**DNA-binding protein SATB2 (SATB2) in Homo sapiens [Q9UPW6]**

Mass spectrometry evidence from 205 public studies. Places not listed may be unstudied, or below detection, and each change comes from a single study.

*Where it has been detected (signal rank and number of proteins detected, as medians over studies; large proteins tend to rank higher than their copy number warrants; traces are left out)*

- iPSC-derived neural stem cells: no. 250 of 1500 (1 study)
- iPSC-derived neural stem cells (Homo sapiens with Dengue virus): no. 270 of 1500 (1 study)
- GP2d cells: no. 1100 of 6200 (1 study)
- iPSC-derived neural stem cells (Homo sapiens with Zika virus): no. 690 of 1500 (1 study)
- Flp-In T-REx 293 cells: no. 1600 of 8300 (1 study)
- testis: no. 810 of 2000 (1 study)
- KCNR cells: no. 2000 of 8700 (1 study)
- intestine: no. 1100 of 2600 (1 study)
- OCI-AML3 cells: no. 1500 of 4300 (3 studies, 780 to 2600)
- THP-1 cells (Homo sapiens with Semliki Forest virus): no. 1700 of 4900 (1 study)
- COR-L24 cells: no. 2300 of 8500 (1 study)
- HEL92.1.7 cells: no. 2000 of 5800 (1 study)
- cortical organoids: no. 2100 of 6100 (1 study)
- THP-1 cells: no. 2100 of 6100 (10 studies, middle half 1900 to 2300)
- hCMEC/D3 cells: no. 1500 of 3200 (1 study)
- SU.86.86 cells: no. 2400 of 7900 (1 study)
- LS1034 cells: no. 2500 of 7900 (1 study)
- colorectal cancer organoids: no. 2200 of 6300 (2 studies, 1800 to 2700)
- colon goblet cells: no. 2300 of 6800 (1 study)
- MV4-11 cells: no. 2400 of 6000 (5 studies, 1500 to 5200)
- SW620 cells: no. 2500 of 6500 (1 study)
- colon mucosa: no. 1900 of 3700 (4 studies, 1400 to 2200)
- MAST109 cells: no. 2900 of 8700 (1 study)
- Mast97 cells: no. 2900 of 8700 (1 study)
- DLD-1 cells: no. 2100 of 4200 (8 studies, middle half 1500 to 3000)
- LS180 cells: no. 3500 of 11000 (1 study)
- SaOS-2 cells: no. 2900 of 7000 (1 study)
- NALM-6 cells: no. 3200 of 8100 (1 study)
- colon organoids: no. 3200 of 7500 (1 study)
- colorectal adenoma: no. 2600 of 5200 (2 studies, 2500 to 2800)
- WM239A cells: no. 3100 of 7200 (1 study)
- U1 cells (Homo sapiens with Human immunodeficiency virus 1): no. 3000 of 6400 (1 study)
- CHME3 cells: no. 2300 of 3800 (1 study)
- K562 cells: no. 3200 of 6900 (16 studies, middle half 3000 to 3600)
- double-positive cells: no. 2900 of 5800 (1 study)
- neurons: no. 2900 of 5800 (1 study)
- UM-UC-3 cells: no. 2800 of 5200 (1 study)
- colon: no. 2600 of 4400 (3 studies, 2500 to 3700)
- SEM cells: no. 3600 of 8100 (1 study)
- HEK293T cells: no. 3400 of 7000 (20 studies, middle half 2900 to 4000)
- LM2 cells: no. 3500 of 7400 (1 study)
- HL-60 cells: no. 3000 of 5600 (2 studies, 2500 to 3500)
- SK-BR-3 cells: no. 3100 of 5600 (1 study)
- LS174T cells: no. 3000 of 4700 (2 studies, 1900 to 4000)
- HEK293 cells: no. 3700 of 7200 (19 studies, middle half 2900 to 4100)
- OCI-AML2 cells: no. 3200 of 5200 (2 studies, 2700 to 3700)
- U937 cells: no. 3700 of 6800 (2 studies, 3200 to 4100)
- NB4 cells: no. 3500 of 6000 (1 study)
- D283 Med cells: no. 4400 of 9600 (1 study)
- BT-474 cells: no. 3400 of 5600 (1 study)
- THP-1 macrophages: no. 3300 of 5200 (4 studies, 2700 to 4000)
- H1299 cells: no. 4000 of 7500 (2 studies, 3700 to 4400)
- transplanted colon organoids: no. 3900 of 6700 (1 study)
- colorectal tumor: no. 4200 of 8000 (2 studies, 3800 to 4700)
- MOLM-13 cells: no. 4100 of 7600 (2 studies, 3400 to 4800)
- SIG-M5 cells: no. 3700 of 5800 (1 study)
- HEK293T cells (Homo sapiens with Severe acute respiratory syndrome coronavirus 2): no. 3500 of 5200 (1 study)
- Merkel cell carcinoma xenograft tumor (Homo sapiens with Mus musculus): no. 5000 of 11000 (1 study)
- HEL cells: no. 3600 of 5500 (1 study)
- prefrontal cortex: no. 4500 of 8500 (1 study)
- induced pluripotent stem cells: no. 4300 of 7800 (3 studies, 3600 to 4900)
- PLB-985 cells: no. 3800 of 5900 (1 study)
- HCT-15 cells: no. 3600 of 5400 (1 study)
- T-REx-293 cells: no. 4600 of 8900 (1 study)
- Flp-In 293 cells: no. 4300 of 7700 (1 study)
- THP-1 macrophages (Homo sapiens with Vaccinia virus): no. 4200 of 7200 (1 study)
- A375 cells: no. 4300 of 7500 (2 studies, 4100 to 4500)
- EOL-1 cells: no. 3800 of 5900 (1 study)
- RKO cells: no. 4300 of 7300 (2 studies, 3900 to 4700)
- 293T cells: no. 4400 of 7600 (1 study)
- DKFZ-BT66 cells: no. 3900 of 5700 (1 study)
- DKFZ-BT40 cells: no. 3800 of 5600 (1 study)
- 293T cells (Homo sapiens with Severe acute respiratory syndrome coronavirus 2): no. 4500 of 7600 (1 study)
- SK-MEL-147 cells: no. 4600 of 8000 (1 study)
- BLM cells: no. 4600 of 7700 (1 study)
- HT-1080 cells: no. 4800 of 8500 (2 studies, 4700 to 5000)
- 1321N1 cells: no. 5500 of 11000 (1 study)
- KM12 cells: no. 4400 of 6700 (1 study)
- MDA-MB-231 cells: no. 4200 of 6000 (4 studies, 2300 to 5800)
- MEL202 R625G-DEG cells: no. 4900 of 7900 (1 study)
- HAP1 cells: no. 4600 of 7100 (7 studies, 2500 to 6300)
- SK-MEL-28 cells: no. 5800 of 11000 (1 study)
- OCI-Ly1 cells: no. 4900 of 7900 (1 study)
- lymphoma cell lines: no. 5300 of 9100 (1 study)
- KM12SM cells: no. 4600 of 6700 (1 study)
- H460 cells: no. 4600 of 6500 (1 study)
- NB1 cells: no. 5200 of 8300 (2 studies, 4200 to 6300)
- PANC-1 cells: no. 5300 of 8500 (2 studies, 4800 to 5800)
- U2OS cells: no. 5000 of 7400 (1 study)
- KBM-7 cells: no. 5000 of 7500 (1 study)
- PSN1 cells: no. 5600 of 8900 (1 study)
- HEK293 Flp-In cells: no. 5600 of 8400 (1 study)
- HCT116 cells: no. 6100 of 9900 (2 studies, 5000 to 7300)
- SW1463 cells: no. 5900 of 8600 (1 study)
- SNU-C5 cells (Homo sapiens with Escherichia coli): no. 6300 of 9100 (1 study)
- Huh7 cells: no. 7500 of 11000 (1 study)

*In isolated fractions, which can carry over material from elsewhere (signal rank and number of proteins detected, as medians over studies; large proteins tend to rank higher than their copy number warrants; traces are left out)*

- HEK293 cells, chromatin: no. 940 of 4500 (1 study)
- HEK293F cells, nucleus: no. 1200 of 5100 (1 study)
- LS1034 cells, culture medium: no. 1500 of 5700 (1 study)
- glioblastoma cells, mitochondria-associated membranes: no. 2200 of 7500 (1 study)

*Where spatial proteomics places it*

- nucleus: NCI-H1568 cells, NCI-H2009 cells, HEK293 cells
- nucleosol: MCF7 cells, NCI-H322 cells

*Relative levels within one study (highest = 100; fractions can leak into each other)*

- bone cancer cell lines 100, thyroid cancer cells 76, large intestine cancer cell lines 76, lung cancer cell lines 61, down to endometrium cancer cell lines 30
- HCC1569 cells 100, BT-549 cells 78, LCC2 cells 58, MCF7 cells 53, down to SK-BR-3 cells 23
- MDA-MB-157 cells 100, SUM149PT cells 96, MCF7 cells 76, BT-20 cells 58, down to HCC38 cells 43
- HCC1599 cells 100, MDA-MB-231 cells 87, BT-549 cells 73, SUM185PE cells 53, down to HCC2157 cells 42
- OCI-AML3 cells 100, HEL92.1.7 cells 64, THP-1 cells 63, MV4-11 cells 46, down to ML-2 cells 2
- NALM-6 cells 100, A3 cells 56, NALM-16 cells 54, Jurkat cells 44, down to MHH-CALL-4 cells 6
- COR-L24 cells 100, SU.86.86 cells 95
- fractions of HEK293T cells: whole 100, SEC61b-positive ER membrane vesicles 88, microsomes 52

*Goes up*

- cortical organoids (IDMA medium) vs undifferentiated iPSCs [10-week cortical organoids differentiated from human induced pluripotent stem cells vs human induced pluripotent stem cells (UCLiOO017-A-1 line)]: quantified only in IDMA organoid (n=3)
- cortical organoids (BrainPhys medium) vs undifferentiated iPSCs [10-week cortical organoids differentiated from human induced pluripotent stem cells vs human induced pluripotent stem cells (UCLiOO017-A-1 line)]: quantified only in BrainPhys organoid (n=3)
- L444P GCase overexpression vs empty vector [human Flp-In T-REx HEK293 cells inducibly expressing V5-FLAG-tagged GCase or empty vector]: 1.3-fold (n=2)
- large cell neuroendocrine carcinoma vs adenocarcinoma [early-stage non-small cell lung cancer tumours]: 1.4-fold (n=10)
- day 120 vs day 40 in hSYN1::dTomato+ neurons [hSYN1::dTomato-positive cells FACS-sorted from telencephalic organoids grown from human H9 dual reporter stem cells]: 2.7-fold (n=3)
- day 60 vs day 40 [intact dorsal forebrain-enriched telencephalic organoids grown from human H9 embryonic stem cells]: 1.4-fold (n=3)
- day 90 vs day 60 [intact dorsal forebrain-enriched telencephalic organoids grown from human H9 embryonic stem cells]: 2.8-fold (n=3)
- hypospermatogenesis vs obstructive azoospermia with normal spermatogenesis [formalin-fixed paraffin-embedded testis biopsies from men with azoospermia]: 2-fold (n=9)
- Sertoli cell only syndrome vs obstructive azoospermia with normal spermatogenesis [formalin-fixed paraffin-embedded testis biopsies from men with azoospermia]: 1.8-fold (n=9)
- temozolomide for 21 days vs untreated [human U251 glioblastoma cells under continuous temozolomide treatment]: 1.6-fold (n=5)

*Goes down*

- vemurafenib (24 h) vs untreated [human A375 melanoma cells]: quantified only in untreated (n=3)
- BRAF-inhibitor-resistant A375R vs parental A375, both DMSO-treated [BRAF-inhibitor-resistant human A375R melanoma cells selected with PLX4032 vs human A375 melanoma cells]: 1.7-fold (n=4)
- gefitinib (48 h) vs untreated, both with control siRNA [human A431 epidermoid carcinoma cells]: 1.3-fold (n=3)
- inflamed Crohn's disease vs non-IBD control [colon mucosa from surgical resections of humans]: 3.5-fold (n=8)
- interferon gamma (600 ng/ml, 48 h) vs DMSO vehicle control [colorectal cancer patient-derived organoid cells expanded in culture]: 2.1-fold (n=3)
- covalent PIN1 inhibitor CL41 vs DMSO [cultured human cells]: 1.4-fold (n=2)
- covalent PIN1 inhibitor CL71 vs DMSO [cultured human cells]: 1.3-fold (n=2)
- 5 µM FRB44 vs untreated [patient-derived GNS166 glioma stem cells cultured as adherent neural stem cell cultures]: 2.2-fold (n=4)
- 5 µM FRB56 vs untreated [patient-derived GNS166 glioma stem cells cultured as adherent neural stem cell cultures]: 2.8-fold (n=4)
- hypoxia (1% O2, 1 week) vs normoxia (21% O2) [human HEK293 wild-type cells]: 2-fold (n=3)
- chronic heat stress 39 °C for 4 days vs 37 °C, Hsp90α knockout [human HEK293T cells]: 1.6-fold (n=3)
- chronic heat stress 39 °C for 4 days vs 37 °C, Hsp90β knockout [human HEK293T cells]: 1.5-fold (n=3)
- NDUFB10 knockout vs wild type [human HEK293T cells]: 1.6-fold (n=3)
- cysteine-free medium vs complete medium (24 h) [human HEK293T cells]: 1.6-fold (n=4)
- MLN4924 vs DMSO in cysteine-free medium [human HEK293T cells]: 2-fold (n=4)
- PHD2 and GSTP1 double knockout vs control [human HT29 colorectal cancer cells]: quantified only in Control (n=3)
- replicative senescent vs proliferative [NP-40-insoluble fraction of human IMR90 lung fibroblasts]: 1.8-fold (n=4)
- serum starvation (0.01% FBS, 1 day) vs complete medium [proliferative early-passage human IMR90 lung fibroblasts]: quantified only in untreated (n=3)
- replicative senescence vs proliferative [human IMR90 lung fibroblasts]: 1.5-fold (n=4)
- day 7 of neuronal induction vs undifferentiated iPSCs [human iPSC-derived cells carrying doxycycline-inducible NGN2, cultured feeder-free]: 3.4-fold (n=3)
- day 14 of neuronal induction vs undifferentiated iPSCs [human iPSC-derived cells carrying doxycycline-inducible NGN2, cultured feeder-free]: 3.5-fold (n=3)
- heat shock (0 h recovery) vs mock shock [NP-40-soluble proteins of human K562 cells]: 1.9-fold (n=3)
- heat shock (1 h recovery) vs mock shock [NP-40-soluble proteins of human K562 cells]: 1.5-fold (n=3)
- heat shock (2 h recovery) vs mock shock [NP-40-soluble proteins of human K562 cells]: 1.4-fold (n=3)
- long-term estrogen-deprived (LTED) vs parental, both serum-starved and unstimulated [human MCF7 breast cancer cells]: quantified only in parental 0 min (n=3)
- long-term estrogen-deprived (LTED) cells in their own estrogen-free medium vs parental cells in normal medium [human MCF7 breast cancer cells]: quantified only in parental (n=3)
- 100 nM crenolanib vs DMSO control [human MOLM-14 acute myeloid leukemia cells]: 1.4-fold (n=3)
- crenolanib plus HPI-1 combination vs DMSO control [human MOLM-14 acute myeloid leukemia cells]: 1.5-fold (n=3)
- ALKAL2 with lorlatinib vs ALKAL2 alone, 24 h [human NB1 neuroblastoma cells]: 1.5-fold (n=2)
- IFN-γ (48 h) vs no IFN-γ, both with PTP4A1 siRNA [human NCI-H1944 lung adenocarcinoma cells]: 1.4-fold (n=3)
- RMC-7977 (168 h) vs DMSO [human PANC-1 pancreatic cancer cells]: 3.4-fold (n=3)
- 5 uM brequinar (24 h) vs DMSO [human PaTu-8988T pancreatic cancer cells]: 1.5-fold (n=3)
- CTCF degradation by IAA (48 h) vs untreated [human SEM B-cell acute lymphoblastic leukemia cells carrying an auxin-inducible degron on CTCF]: 1.3-fold (n=3)
- hypoxia vs normoxia, both at pH 6.4 [human SW1222 colorectal cancer cells]: 2-fold (n=3)
- day 120 vs day 90 [intact dorsal forebrain-enriched telencephalic organoids grown from human H9 embryonic stem cells]: 1.7-fold (n=3)
- PMA-differentiated M0 macrophages vs undifferentiated THP-1 monocytes [PMA-differentiated human THP-1 macrophages vs human THP-1 cells]: 3-fold (n=3)
- prostratin vs untreated [human U1 promonocytic cells latently infected with HIV-1]: 1.7-fold (n=3)
- DON vs untreated [human U1 promonocytic cells latently infected with HIV-1]: 1.4-fold (n=3)
- DON plus prostratin vs untreated [human U1 promonocytic cells latently infected with HIV-1]: 1.5-fold (n=3)

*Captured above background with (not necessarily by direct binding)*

- 3xFLAG-AMBRA1 pull-down vs 3xFLAG alone, both with pevonedistat [anti-FLAG pull-downs from human CHLA-06 atypical teratoid rhabdoid tumor cells]: 2.4-fold (n=5)
- IL-12alpha co-IP vs empty vector, both UV-irradiated [co-immunoprecipitates from transfected human cells]: 2.7-fold (n=3)
- IL-23alpha co-IP vs empty vector, both UV-irradiated [co-immunoprecipitates from transfected human cells]: 3.7-fold (n=3)
- modified AMANZI A RNA pull-down vs sense control RNA pull-down [RNA pull-downs from nuclear extract of human cultured cells]: quantified only in AMANZI A modified (n=3)
- unmodified AMANZI A RNA pull-down vs sense control RNA pull-down [RNA pull-downs from nuclear extract of human cultured cells]: quantified only in AMANZI A unmodified (n=3)
- PLK1-3HA pull-down vs control pull-down [anti-HA pull-downs from human cultured cells arrested in mitosis with nocodazole and treated with BI-2536]: 42-fold (n=6)
- SpCas9-Flag pull-down vs negative control pull-down [anti-FLAG pull-downs from human DU145 cells]: quantified only in SpCas9-Flag (n=3)
- eGFP-FAN1 pull-down vs parental cells without GFP-FAN1 [GFP-Trap pull-downs from nuclear-enriched extracts of human HEK293 Flp-In T-REx cells]: 13-fold (n=4)
- anti-CCT3 IP vs mock IgG IP, nuclear fraction [pull-downs from the nuclear fraction of DSP-crosslinked human HEK293-F cells]: quantified only in nucleus CCT3 (n=4)
- HDAC1-BirA* pull-down vs BirA*-NLS [streptavidin pull-downs from human HEK293T cells transiently expressing BirA* fusion proteins]: 4-fold (n=3)
- BirA*-CoREST1 pull-down vs BirA*-NLS [streptavidin pull-downs from human HEK293T cells transiently expressing BirA* fusion proteins]: 2.5-fold (n=3)
- N-terminal BirA-PAX3-FOXO1 proximity labelling vs BirA alone [streptavidin pull-downs of biotinylated proteins from human HEK293T cells]: quantified only in N-BirA PAX3-FOXO1 (n=4)
- C-terminal BirA-PAX3-FOXO1 proximity labelling vs BirA alone [streptavidin pull-downs of biotinylated proteins from human HEK293T cells]: quantified only in C-BirA PAX3-FOXO1 (n=4)
- MAFG miniTurbo pull-down (DMSO) vs NLS-miniTurbo control [streptavidin pull-downs of biotinylated proteins from human HEK293T cells expressing miniTurbo fusions]: quantified only in MAFG DMSO (n=2)
- FLAG-GAPDH pull-down vs FLAG-GFP alone, both with wild-type HA-ISG15 [anti-FLAG pull-downs from human HEK293T cells co-expressing the ISG15 conjugation enzymes E1, E2 and E3]: 2.5-fold (n=3)
- anti-SUMO2/3 IP vs control IgG IP, in wild-type cells [immunoprecipitates from human U2OS cells]: quantified only in WT SUMO2/3 IP (n=3)
- anti-SUMO2/3 IP vs control IgG IP, in SENP3 knockout cells [immunoprecipitates from human U2OS cells]: quantified only in KO SUMO2/3 IP (n=3)
- TurboID-Δ133p53β pull-down vs TurboID alone [streptavidin pull-downs from human U2OS Flp-In T-REx cells expressing TurboID fusions, induced with tetracycline for 24 h]: quantified only in Δ133p53β (n=3)

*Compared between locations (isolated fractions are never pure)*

- nucleus vs cytoplasm in mock-infected cells [Homo sapiens cultured cells]: 12-fold higher (n=4)
- nuclear vs cytoplasmic fraction, mock-infected [Homo sapiens foreskin fibroblasts]: quantified only in Nucleus mock (n=3)
- nuclear fraction vs cytoplasmic fraction [Homo sapiens HEK293F cells]: 15-fold higher (n=4)
- microsomes vs cell lysate [human HEK293T cells expressing cleavable epitope-tagged SEC61b]: 2-fold lower (n=3)
- hiPS cells vs HEK293 cells, both carrying inducible KRAB-dCas9 [Homo sapiens]: 4.3-fold higher (n=3)
- hSYN1::dTomato+ neurons vs SOX2::EGFP+ progenitors at day 40 [Homo sapiens]: 1.3-fold higher (n=3)
- hSYN1::dTomato+ neurons vs SOX2::EGFP+ progenitors at day 60 [Homo sapiens]: 1.8-fold higher (n=3)
- hSYN1::dTomato+ neurons vs SOX2::EGFP+ progenitors at day 90 [Homo sapiens]: 5.8-fold higher (n=3)
- hSYN1::dTomato+ neurons vs SOX2::EGFP+ progenitors at day 120 [Homo sapiens]: 3-fold higher (n=3)

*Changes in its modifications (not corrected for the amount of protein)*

- S200 phosphorylation (Q9UPW6): 10% serum (10 min) vs untreated [human DLD-1 cells]: 2-fold lower (n=4)
- S303 phosphorylation (Q9UPW6): 10% serum (10 min) vs untreated [human DLD-1 cells]: 1.8-fold higher (n=4)
- S39 phosphorylation (Q9UPW6): 30 min anti-IgM stimulation vs unstimulated, both with DMSO solvent [human BL-2 Burkitt lymphoma cells]: 1.8-fold lower (n=2)
- S39 phosphorylation (Q9UPW6): bFGF (50 ng/ml, 5 min) vs PBS, both with Prostetin pretreatment [human D425 medulloblastoma cells]: 1.6-fold lower (n=3)
- S39 phosphorylation (Q9UPW6): cisplatin for 24 h vs untreated, V5-CT45 cells [human OVCAR5 ovarian cancer cells]: 2.3-fold lower (n=4)
- S587 phosphorylation (Q9UPW6): vvDD-IL2 vaccinia virus infection vs mock [human PANC-1 pancreatic carcinoma cells]: 1.4-fold higher (n=4)
- S594 phosphorylation (Q9UPW6): RICTOR shRNA vs scrambled shRNA, both not irradiated [human ACHN kidney cancer cells with RICTOR shRNA vs human ACHN kidney cancer cells with scrambled shRNA]: 5.1-fold lower (n=4)
- S594 phosphorylation (Q9UPW6): LB-100 (4 µM, 12 h) vs untreated [human SW-480 colorectal adenocarcinoma cells]: 1.7-fold lower (n=4)
- S7 phosphorylation (Q9UPW6): 10% serum (10 min) vs untreated [human DLD-1 cells]: 2-fold lower (n=4)